# Arginine-glutamic acid dipeptide repeats protein (Rere), Rattus norvegicus

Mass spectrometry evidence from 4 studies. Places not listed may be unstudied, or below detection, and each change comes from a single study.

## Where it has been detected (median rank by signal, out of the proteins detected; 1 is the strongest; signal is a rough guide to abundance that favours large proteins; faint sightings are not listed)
heart primordium | #3000 of 7200 (1 study)
primitive heart tube | #3600 of 7100 (1 study)
bone marrow mesenchymal stromal cells | #5000 of 7300 (1 study)
INS-1E cells | #6000 of 10000 (1 study)

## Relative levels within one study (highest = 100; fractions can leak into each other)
fractions of INS-1E cells: nucleus 100, membranes 58, whole 38, cytoplasm 25

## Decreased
Tbx18 transduction vs GFP transduction [neonatal rat ventricular myocytes in culture]: 1.4× (n=5)

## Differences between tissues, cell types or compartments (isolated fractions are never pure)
nucleus vs total lysate [Rattus norvegicus INS-1E cells]: 2.4× higher (n=3)